== LOC_Os03g61630 – Os03g0831800 protein, Oryza sativa ==

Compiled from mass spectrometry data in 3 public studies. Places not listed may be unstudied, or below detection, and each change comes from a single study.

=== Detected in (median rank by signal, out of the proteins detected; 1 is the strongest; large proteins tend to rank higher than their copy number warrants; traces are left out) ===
  leaf (Oryza sativa with Magnaporthe oryzae) [no. 760 of 2300 (1 study)]
  leaf [no. 1800 of 4500 (2 studies, 1000 to 2600)]
  shoot (Oryza sativa with Rhizoctonia solani) [no. 1800 of 4300 (1 study)]
  shoot [no. 1800 of 4300 (1 study)]